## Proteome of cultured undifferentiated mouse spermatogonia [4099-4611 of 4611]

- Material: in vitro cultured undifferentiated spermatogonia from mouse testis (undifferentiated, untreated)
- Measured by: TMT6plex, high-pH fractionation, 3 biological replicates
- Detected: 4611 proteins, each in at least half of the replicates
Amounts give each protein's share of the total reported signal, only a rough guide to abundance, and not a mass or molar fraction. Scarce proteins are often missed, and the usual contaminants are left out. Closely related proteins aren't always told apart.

4099. Gtf2h4: 14 ppm
4100. Shtn1: 14 ppm
4101. Lias: 14 ppm
4102. Stx16: 14 ppm
4103. Galnt1: 14 ppm
4104. Pus3: 14 ppm
4105. Ppm1f: 14 ppm
4106. Gse1: 14 ppm
4107. Rnf113a2: 14 ppm
4108. Exoc7: 14 ppm
4109. Hacd3: 14 ppm
4110. Bloc1s1: 14 ppm
4111. Renbp: 14 ppm
4112. Nol4l: 14 ppm
4113. Icmt: 14 ppm
4114. Hars2: 14 ppm
4115. Bnip3l: 14 ppm
4116. Taf4b: 14 ppm
4117. Ap1m2: 14 ppm
4118. Xpot: 13 ppm
4119. Pnisr: 13 ppm
4120. Znf219: 13 ppm
4121. Mmtag2: 13 ppm
4122. Rela: 13 ppm
4123. Pla2g12a: 13 ppm
4124. Aak1: 13 ppm
4125. Cacul1: 13 ppm
4126. Homer1: 13 ppm
4127. Hdhd3: 13 ppm
4128. Smpd4: 13 ppm
4129. Znf280c/Znf280d: 13 ppm
4130. Fbxo10: 13 ppm
4131. Fam118a: 13 ppm
4132. F11r: 13 ppm
4133. Med31: 13 ppm
4134. Med26: 13 ppm
4135. Arih2: 13 ppm
4136. Chka: 13 ppm
4137. Retreg2: 13 ppm
4138. Abhd12: 13 ppm
4139. Wbp2: 13 ppm
4140. Brcc3: 13 ppm
4141. Suox: 13 ppm
4142. Kcmf1: 13 ppm
4143. Agl: 13 ppm
4144. Kyat3: 13 ppm
4145. Fahd1: 13 ppm
4146. Trip4: 13 ppm
4147. Rsf1: 13 ppm
4148. Mrps10: 13 ppm
4149. Ccdc85b: 13 ppm
4150. Ints14: 13 ppm
4151. Zfp998: 13 ppm
4152. Srek1: 13 ppm
4153. Trappc6b: 13 ppm
4154. Emc3: 13 ppm
4155. Fnbp4: 13 ppm
4156. Acot1/Acot2: 13 ppm
4157. Ndrg1: 13 ppm
4158. Ppil2: 13 ppm
4159. Parp9: 13 ppm
4160. Nab1: 13 ppm
4161. Trafd1: 13 ppm
4162. F8a1: 13 ppm
4163. Ube2b: 13 ppm
4164. Mien1: 13 ppm
4165. Plxna1: 12 ppm
4166. Hps5: 12 ppm
4167. Jade3: 12 ppm
4168. Dpm3: 12 ppm
4169. Lclat1: 12 ppm
4170. Myo5a: 12 ppm
4171. Sh3gl2: 12 ppm
4172. Ccdc93: 12 ppm
4173. Sri: 12 ppm
4174. Larp1b: 12 ppm
4175. Rheb: 12 ppm
4176. Recql: 12 ppm
4177. Krt8: 12 ppm
4178. Usf1: 12 ppm
4179. Mink1: 12 ppm
4180. Coq9: 12 ppm
4181. Thoc5: 12 ppm
4182. Rhpn2: 12 ppm
4183. Gpaa1: 12 ppm
4184. Phc1: 12 ppm
4185. Strip1: 12 ppm
4186. Fam177a1: 12 ppm
4187. Gtf2h2: 12 ppm
4188. Gtsf1: 12 ppm
4189. Usp11: 12 ppm
4190. Usp54: 12 ppm
4191. Rap1a: 12 ppm
4192. Ybx3: 12 ppm
4193. Mapk8ip3: 12 ppm
4194. Prkaca: 12 ppm
4195. Stag2: 12 ppm
4196. Dsn1: 12 ppm
4197. Ppm1b: 12 ppm
4198. Pdlim5: 12 ppm
4199. Tax1bp1: 12 ppm
4200. Prpf39: 12 ppm
4201. Zcrb1: 12 ppm
4202. Alg2: 12 ppm
4203. Steep1: 12 ppm
4204. Riok2: 12 ppm
4205. Mrpl51: 12 ppm
4206. Cenpu: 12 ppm
4207. Cenph: 12 ppm
4208. Nfatc2ip: 11 ppm
4209. Atf1: 11 ppm
4210. Synrg: 11 ppm
4211. Nf1: 11 ppm
4212. P3h1: 11 ppm
4213. Ctu1: 11 ppm
4214. Pou2f1/Pou2f3: 11 ppm
4215. Dcaf6: 11 ppm
4216. Celf2: 11 ppm
4217. Abcc4: 11 ppm
4218. Vps28: 11 ppm
4219. Gfod2: 11 ppm
4220. Bphl: 11 ppm
4221. Rufy1: 11 ppm
4222. Gfm2: 11 ppm
4223. Pxdn: 11 ppm
4224. Polr3e: 11 ppm
4225. Isca2: 11 ppm
4226. Ogg1: 11 ppm
4227. Ttc1: 11 ppm
4228. Arf6: 11 ppm
4229. Ccdc167: 11 ppm
4230. Sp3: 11 ppm
4231. Atp11c: 11 ppm
4232. Hyal2: 11 ppm
4233. Arhgap5: 11 ppm
4234. Stard5: 11 ppm
4235. Cic: 11 ppm
4236. Grpel2: 11 ppm
4237. Notch2: 11 ppm
4238. Ccdc97: 11 ppm
4239. Ppp4c: 11 ppm
4240. Dnm1: 11 ppm
4241. Nadk: 11 ppm
4242. Sirt5: 11 ppm
4243. Kmt2d: 11 ppm
4244. Rgs10: 11 ppm
4245. Carnmt1: 11 ppm
4246. Galt: 11 ppm
4247. Wasf2: 11 ppm
4248. Ephx1: 11 ppm
4249. Firrm: 10 ppm
4250. Ppp1r21: 10 ppm
4251. Maea: 10 ppm
4252. Slc27a1: 10 ppm
4253. Tbc1d25: 10 ppm
4254. Ctcf: 10 ppm
4255. Yeats2: 10 ppm
4256. Q5EBG8 Uncharacterized protein C1orf50 homolog: 10 ppm
4257. Pdcd2: 10 ppm
4258. Phip: 10 ppm
4259. Cwc25: 10 ppm
4260. Dapk2: 10 ppm
4261. Proser2: 10 ppm
4262. Casc3: 10 ppm
4263. Hgh1: 10 ppm
4264. Anks1a: 10 ppm
4265. Tanc1: 10 ppm
4266. Pigt: 10 ppm
4267. Nsun6: 10 ppm
4268. Pnpla7: 9.9 ppm
4269. Ccdc61: 9.9 ppm
4270. Hexa: 9.9 ppm
4271. Foxj3: 9.8 ppm
4272. Phaf1: 9.8 ppm
4273. Plekho2: 9.8 ppm
4274. Ciao2a: 9.8 ppm
4275. Bbs2: 9.7 ppm
4276. Gtpbp10: 9.7 ppm
4277. Mbd1: 9.7 ppm
4278. Adad2: 9.7 ppm
4279. Pole3: 9.6 ppm
4280. Bid: 9.6 ppm
4281. Uros: 9.6 ppm
4282. Stxbp2: 9.5 ppm
4283. Rnf34: 9.5 ppm
4284. Dhx36: 9.5 ppm
4285. Ndel1: 9.5 ppm
4286. Mthfd1l: 9.5 ppm
4287. Trmt61a: 9.5 ppm
4288. Myh14: 9.5 ppm
4289. Hddc2: 9.5 ppm
4290. Exoc4: 9.4 ppm
4291. Fdft1: 9.4 ppm
4292. Arhgap12: 9.4 ppm
4293. Stra8: 9.4 ppm
4294. Pi4kb: 9.4 ppm
4295. Hspbp1: 9.4 ppm
4296. Nit1: 9.4 ppm
4297. Get4: 9.3 ppm
4298. Herc3: 9.3 ppm
4299. Ypel5: 9.3 ppm
4300. Pld6: 9.2 ppm
4301. Mafk: 9.2 ppm
4302. Vps26a: 9.2 ppm
4303. Tgif2/Tgif1: 9.1 ppm
4304. Dhx32: 9.1 ppm
4305. Pacsin1: 9 ppm
4306. Arhgap32: 9 ppm
4307. Blvrb: 9 ppm
4308. Ube2r2: 9 ppm
4309. Mtmr6: 9 ppm
4310. C1d: 8.9 ppm
4311. Sdhc: 8.9 ppm
4312. Arid3b: 8.9 ppm
4313. Mob2: 8.9 ppm
4314. Crcp: 8.9 ppm
4315. Pclo/Letm1: 8.8 ppm
4316. Dph2: 8.8 ppm
4317. Plekha8: 8.8 ppm
4318. Nptn: 8.8 ppm
4319. Fchsd2: 8.8 ppm
4320. Itpr3: 8.7 ppm
4321. Cog2: 8.7 ppm
4322. Ubl7: 8.7 ppm
4323. Bod1l: 8.7 ppm
4324. Fam118b: 8.7 ppm
4325. Fnta: 8.7 ppm
4326. Ice2: 8.7 ppm
4327. Slc35b2: 8.7 ppm
4328. Dmxl1: 8.6 ppm
4329. Trit1: 8.6 ppm
4330. Mrps21: 8.6 ppm
4331. Praf2: 8.6 ppm
4332. Bag4: 8.5 ppm
4333. Fdx2: 8.5 ppm
4334. Coq3: 8.5 ppm
4335. Ptpra: 8.5 ppm
4336. Ccs: 8.5 ppm
4337. Ccnb2: 8.5 ppm
4338. Foxo3: 8.5 ppm
4339. Dvl2: 8.5 ppm
4340. Poc1a: 8.4 ppm
4341. Fam204a: 8.4 ppm
4342. Pik3cb: 8.4 ppm
4343. Myo9a: 8.3 ppm
4344. Spryd7: 8.3 ppm
4345. Gtf2h1: 8.2 ppm
4346. Nid2: 8.2 ppm
4347. Znf518b: 8.2 ppm
4348. Pask: 8.2 ppm
4349. Psme4: 8.2 ppm
4350. Bcl2l1: 8.2 ppm
4351. Otud6b: 8.1 ppm
4352. Plekhg5: 8.1 ppm
4353. Med24: 8.1 ppm
4354. Lrif1: 8.1 ppm
4355. Nxt1: 8.1 ppm
4356. Rps6kb1: 8 ppm
4357. Isg20l2: 8 ppm
4358. Tro: 7.9 ppm
4359. Rpusd4: 7.9 ppm
4360. Cdk6: 7.8 ppm
4361. Me1: 7.8 ppm
4362. Rapgef6: 7.7 ppm
4363. Stx8: 7.7 ppm
4364. Nbeal1: 7.7 ppm
4365. Agpat4: 7.7 ppm
4366. Nop9: 7.6 ppm
4367. Mns1: 7.6 ppm
4368. Rps6kb2: 7.5 ppm
4369. Arhgap26: 7.5 ppm
4370. Mib1: 7.5 ppm
4371. Nckap1: 7.4 ppm
4372. Zcchc10: 7.4 ppm
4373. Hmga2: 7.4 ppm
4374. Ing2: 7.3 ppm
4375. Kif16b: 7.2 ppm
4376. Zcchc7: 7.2 ppm
4377. Timm17a: 7.2 ppm
4378. Hsd17b11/Hsd17b13: 7.2 ppm
4379. Ift27: 7.2 ppm
4380. Kiaa0319l: 7.2 ppm
4381. Rnf14: 7.2 ppm
4382. Polrmt: 7.2 ppm
4383. Mtfmt: 7.1 ppm
4384. Ints2: 7.1 ppm
4385. Nxn: 7.1 ppm
4386. Ripk2: 7.1 ppm
4387. Arpc5l: 7.1 ppm
4388. Fbxo7: 7.1 ppm
4389. Ppp1r37: 7.1 ppm
4390. Paxip1: 7 ppm
4391. Bicd2: 7 ppm
4392. Surf2: 6.9 ppm
4393. Lyrm7: 6.9 ppm
4394. Ndufb6: 6.9 ppm
4395. Rabl6: 6.8 ppm
4396. Tanc2: 6.8 ppm
4397. Brms1l: 6.8 ppm
4398. Limk1: 6.8 ppm
4399. Wrap53: 6.7 ppm
4400. Grsf1: 6.7 ppm
4401. Twnk: 6.6 ppm
4402. Mto1: 6.6 ppm
4403. Gstk1: 6.6 ppm
4404. Nsmaf: 6.6 ppm
4405. Fn1: 6.6 ppm
4406. Msh3: 6.6 ppm
4407. Sestd1: 6.6 ppm
4408. Akr1e2: 6.6 ppm
4409. Vps16: 6.6 ppm
4410. Xrn1: 6.6 ppm
4411. Gdpgp1: 6.5 ppm
4412. Ndufa3: 6.5 ppm
4413. Elf2: 6.5 ppm
4414. Alkbh2: 6.5 ppm
4415. Cyb5r4: 6.5 ppm
4416. Gtf3c1: 6.5 ppm
4417. Gprasp1: 6.5 ppm
4418. Pmm1: 6.5 ppm
4419. Gcc2: 6.4 ppm
4420. Bcl7b: 6.4 ppm
4421. Comt: 6.4 ppm
4422. Kif5b: 6.4 ppm
4423. Spg7: 6.4 ppm
4424. Mael: 6.4 ppm
4425. Hacl1: 6.3 ppm
4426. Pole4: 6.3 ppm
4427. Spag9: 6.3 ppm
4428. Aacs: 6.2 ppm
4429. Adck1: 6.2 ppm
4430. Ctu2: 6.1 ppm
4431. Kntc1: 6.1 ppm
4432. Retreg3: 6.1 ppm
4433. Prr12: 6.1 ppm
4434. Gpsm1: 6 ppm
4435. Chm: 6 ppm
4436. Cactin: 6 ppm
4437. Znf106: 5.9 ppm
4438. Qtrt2: 5.9 ppm
4439. Trpm7: 5.9 ppm
4440. Mcu: 5.9 ppm
4441. Mapre2: 5.9 ppm
4442. Ripk3: 5.9 ppm
4443. Akr1b10: 5.8 ppm
4444. Extl2: 5.7 ppm
4445. Ppfibp2: 5.7 ppm
4446. Arhgef18: 5.6 ppm
4447. Man1c1: 5.6 ppm
4448. Homez: 5.6 ppm
4449. Gtf3c4: 5.6 ppm
4450. Commd2: 5.6 ppm
4451. Mea1: 5.5 ppm
4452. Mtmr14: 5.5 ppm
4453. Cast: 5.5 ppm
4454. Ankrd49: 5.5 ppm
4455. Commd1: 5.5 ppm
4456. Add1: 5.5 ppm
4457. Casp6: 5.4 ppm
4458. Tkfc: 5.4 ppm
4459. Ahnak: 5.4 ppm
4460. Pla2g15: 5.3 ppm
4461. Clp1: 5.3 ppm
4462. Dennd4c: 5.3 ppm
4463. Sin3b: 5.2 ppm
4464. Jmjd1c: 5.2 ppm
4465. Dctn4: 5.1 ppm
4466. Oip5: 5 ppm
4467. Tsbp1: 5 ppm
4468. Itga3: 5 ppm
4469. Shoc1: 5 ppm
4470. Eps15l1: 4.9 ppm
4471. Maoa: 4.9 ppm
4472. Cdc7: 4.8 ppm
4473. Brd9: 4.8 ppm
4474. Mier2: 4.8 ppm
4475. Uri1: 4.8 ppm
4476. Ndufaf6: 4.8 ppm
4477. Hibch: 4.8 ppm
4478. Smyd4: 4.7 ppm
4479. Adad1: 4.7 ppm
4480. Cnpy4: 4.7 ppm
4481. Szt2: 4.7 ppm
4482. Arhgef11: 4.7 ppm
4483. Nfat5: 4.7 ppm
4484. Lgals7: 4.6 ppm
4485. Coro2a: 4.6 ppm
4486. Rad17: 4.6 ppm
4487. Wwp2: 4.6 ppm
4488. Nav2: 4.6 ppm
4489. Fdxacb1: 4.5 ppm
4490. Q9D7E4 UPF0449 protein C19orf25 homolog: 4.5 ppm
4491. Reep4: 4.5 ppm
4492. Pter: 4.5 ppm
4493. Vps13b: 4.4 ppm
4494. Smg5: 4.4 ppm
4495. Stam: 4.4 ppm
4496. Tgs1: 4.3 ppm
4497. Atg2a: 4.3 ppm
4498. Tfcp2: 4.3 ppm
4499. Ubp1: 4.2 ppm
4500. Shroom4: 4.2 ppm
4501. Naglu: 4.2 ppm
4502. Coa8: 4.2 ppm
4503. Atp6v1f: 4.1 ppm
4504. Tmem165: 4.1 ppm
4505. Ttn: 4.1 ppm
4506. Cnot7: 4 ppm
4507. Pole2: 3.9 ppm
4508. Dnttip1: 3.9 ppm
4509. Tsc1: 3.9 ppm
4510. Lactb: 3.8 ppm
4511. Dus2: 3.8 ppm
4512. 3110009E18Rik: 3.8 ppm
4513. Wdr82: 3.8 ppm
4514. Clspn: 3.6 ppm
4515. Wdr19: 3.6 ppm
4516. Mpp1: 3.6 ppm
4517. Vav2: 3.6 ppm
4518. Lpcat4: 3.5 ppm
4519. Mreg: 3.5 ppm
4520. Sts: 3.5 ppm
4521. Rbm18: 3.4 ppm
4522. Cfap298: 3.4 ppm
4523. Rnf126: 3.3 ppm
4524. Rasa3: 3.3 ppm
4525. Vps37b: 3.3 ppm
4526. Mrpl14: 3.3 ppm
4527. Lsm8: 3.2 ppm
4528. Coprs: 3.2 ppm
4529. Sinhcaf: 3.2 ppm
4530. Pank4: 3.2 ppm
4531. Cracdl: 3.2 ppm
4532. Osbpl8: 3.1 ppm
4533. Rimoc1: 3.1 ppm
4534. Calb2: 3.1 ppm
4535. Zfand6: 3.1 ppm
4536. Snapc4: 3.1 ppm
4537. Lrp6: 3 ppm
4538. Lrsam1: 3 ppm
4539. Arhgap29: 3 ppm
4540. Aup1: 3 ppm
4541. Gtf2a1: 2.9 ppm
4542. Abhd5: 2.9 ppm
4543. Shoc2: 2.9 ppm
4544. 4933434E20Rik: 2.8 ppm
4545. Lipt2: 2.8 ppm
4546. Tubb3: 2.8 ppm
4547. Ttc38: 2.8 ppm
4548. Dctn5: 2.8 ppm
4549. Rpp40: 2.8 ppm
4550. Stxbp4: 2.7 ppm
4551. Ddx28: 2.7 ppm
4552. Cab39l: 2.7 ppm
4553. Rangrf: 2.7 ppm
4554. Erbb2/Egfr/Erbb4: 2.7 ppm
4555. Gripap1: 2.7 ppm
4556. Cntrob: 2.5 ppm
4557. Dtd1: 2.5 ppm
4558. Smad4: 2.5 ppm
4559. Hes1: 2.5 ppm
4560. Tdrd12: 2.4 ppm
4561. Gpd2: 2.4 ppm
4562. Fancg: 2.4 ppm
4563. Rragc/Rragd: 2.3 ppm
4564. Ofd1: 2.3 ppm
4565. Fam117a: 2.3 ppm
4566. Mtfr2: 2.3 ppm
4567. Atpsckmt: 2.2 ppm
4568. Garre1: 2.2 ppm
4569. Atg4b: 2.2 ppm
4570. Rps6ka5: 2.1 ppm
4571. Engase: 2.1 ppm
4572. Spa17: 2.1 ppm
4573. Vps8: 2.1 ppm
4574. Rtel1: 2 ppm
4575. Cdk13: 2 ppm
4576. Arl2: 2 ppm
4577. Glb1: 2 ppm
4578. Dclk2: 1.9 ppm
4579. Nbea: 1.8 ppm
4580. Sdf4: 1.8 ppm
4581. Rpp21: 1.8 ppm
4582. Map4k2: 1.8 ppm
4583. Rab3ip: 1.6 ppm
4584. Fkbpl: 1.6 ppm
4585. Acd: 1.5 ppm
4586. Enpp4: 1.4 ppm
4587. Dda1: 1.4 ppm
4588. Rab11fip1: 1.4 ppm
4589. Rbks: 1.3 ppm
4590. Pkp4/Ctnnd2: 1.3 ppm
4591. Ddrgk1: 1.3 ppm
4592. Tsr3: 1.3 ppm
4593. Vps13a: 1.3 ppm
4594. Kank2: 1.3 ppm
4595. Ncoa5: 1.2 ppm
4596. Pars2: 1.2 ppm
4597. Fastkd2: 1.2 ppm
4598. Ythdc2: 1.1 ppm
4599. Tmem115: 1.1 ppm
4600. Chmp5: 0.97 ppm
4601. Heatr6: 0.95 ppm
4602. Cenpt: 0.92 ppm
4603. Derl2: 0.79 ppm
4604. Icam1: 0.73 ppm
4605. Dnmt3b: 0.59 ppm
4606. Minpp1: 0.51 ppm
4607. Chuk: 0.49 ppm
4608. Man2c1: 0.48 ppm
4609. Arid4b: 0.36 ppm
4610. Zcwpw1: 0.33 ppm
4611. Sac3d1: 0.27 ppm